**Saccharomyces cerevisiae SEC21 Coatomer subunit gamma**

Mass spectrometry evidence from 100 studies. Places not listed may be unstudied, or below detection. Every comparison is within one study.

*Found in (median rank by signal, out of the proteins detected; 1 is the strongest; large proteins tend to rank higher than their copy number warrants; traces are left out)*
• cultured cells [#420 of 2900 (88 studies, middle half 330 to 590)]
• colonies [#400 of 2500 (1 study)]
• meiotic cells [#400 of 2600 (1 study)]

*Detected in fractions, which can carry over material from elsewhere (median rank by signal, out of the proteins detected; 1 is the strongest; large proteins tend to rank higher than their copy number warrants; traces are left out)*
• cultured cells, insoluble fraction [#230 of 3000 (2 studies, 200 to 270)]
• cultured cells, ribosomes [#220 of 1900 (1 study)]
• cultured cells, soluble fraction [#360 of 2700 (3 studies, 360 to 400)]
• cultured cells, monosome fraction F1 [#220 of 1000 (1 study)]
• cultured cells, carbonate-washed membranes [#380 of 2900 (1 study)]
• cultured cells, polysome fraction F2 (disomes) [#230 of 920 (1 study)]
• cultured cells, 24,000 g pellet [#440 of 3400 (1 study)]
• cultured cells, cytosol [#390 of 2600 (1 study)]
• cultured cells, 78,000 g pellet [#410 of 2800 (1 study)]
• cultured cells, pellet fraction (high molecular weight complexes) [#230 of 830 (1 study)]
• cultured cells, chromatin [#540 of 4300 (2 studies, 520 to 570)]
• cultured cells, nucleus [#510 of 3400 (1 study)]
• cultured cells, ER membranes, Elo3 immunoisolation [#410 of 2100 (1 study)]
• cultured cells, crude membranes [#560 of 3500 (1 study)]
• cultured cells, mitochondria [#600 of 3500 (2 studies, 130 to 1100)]
• cultured cells, ER membranes, Rtn1 immunoisolation [#410 of 1600 (1 study)]
• cultured cells, 12,000 g pellet [#640 of 3600 (1 study)]
• cultured cells, vacuoles [#500 of 2000 (1 study)]
• cultured cells, 1,000 g pellet [#810 of 3900 (1 study)]
• cultured cells, 6,000 g pellet [#980 of 4000 (1 study)]
• cultured cells, 3,000 g pellet [#1000 of 3900 (1 study)]

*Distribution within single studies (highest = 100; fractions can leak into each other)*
• fractions of cultured cells: ER membranes, Rtn1 immunoisolation 100, carbonate-washed membranes 62, whole 57, crude membranes 41
• fractions of cultured cells: cytosol 100, 24,000 g pellet 70, 78,000 g pellet 66, 1,000 g pellet 52, down to 6,000 g pellet 40

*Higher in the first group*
• 46 °C for 10 min vs 25 °C, in soluble fraction of Saccharomyces cerevisiae cultures: 1.9-fold (n=3)
• Zeocin vs untreated, in wild-type cells, in chromatin fraction of alpha-factor G1-arrested Saccharomyces cerevisiae cells: 1.4-fold (n=3)
• 0.45 mM H2O2 (15 min) vs untreated, monosome fraction, in sucrose gradient fractions of formaldehyde-crosslinked cytoplasmic extracts from Saccharomyces cerevisiae BY4741 cells: 1.6-fold (n=4)
• 10 mM 3-AT (15 min) vs untreated, monosome fraction, in sucrose gradient fractions of formaldehyde-crosslinked cytoplasmic extracts from Saccharomyces cerevisiae BY4741 cells: 2.1-fold (n=4)

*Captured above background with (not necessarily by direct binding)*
• eGFP-Atg8 pull-down vs untagged control, in anti-GFP pull-downs from rapamycin-treated Saccharomyces cerevisiae cells: 3.5-fold (n=4)

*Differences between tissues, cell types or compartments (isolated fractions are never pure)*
• Elo3-isolated ER membranes vs whole cell lysate, in Saccharomyces cerevisiae cells expressing Elo3 bait grown in SCD complete medium: 1.8-fold higher (n=3)
• Rtn1-isolated ER membranes vs whole cell lysate, in Saccharomyces cerevisiae cells expressing Rtn1 bait grown in SCD complete medium: 1.8-fold higher (n=3)

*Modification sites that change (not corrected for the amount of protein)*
• S643 phosphorylation (P32074): 8 days of starvation vs exponential growth, both untreated, in Saccharomyces cerevisiae cells grown in SD medium: 16-fold higher (n=3)
• S653 phosphorylation (P32074): starvation vs exponential growth, in Saccharomyces cerevisiae BY4741 cells: 3.5-fold higher (n=2)
• T633 phosphorylation (P32074): nitrogen starvation vs exponential growth, wild type, in Saccharomyces cerevisiae wild-type cells grown in synthetic dextrose complete medium: 1.7-fold lower (n=6)
• T634 phosphorylation (P32074): nitrogen starvation vs exponential growth, wild type, in Saccharomyces cerevisiae wild-type cells grown in synthetic dextrose complete medium: 1.7-fold lower (n=6)
• T637 phosphorylation (P32074): 8 days of starvation vs exponential growth, both untreated, in Saccharomyces cerevisiae cells grown in SD medium: quantified only in day 8 untreated (n=3)
• T638 phosphorylation (P32074): 8 days of starvation vs exponential growth, both untreated, in Saccharomyces cerevisiae cells grown in SD medium: 48-fold higher (n=3)
• T638 phosphorylation (P32074): starvation vs exponential growth, in Saccharomyces cerevisiae BY4741 cells: 22-fold higher (n=2)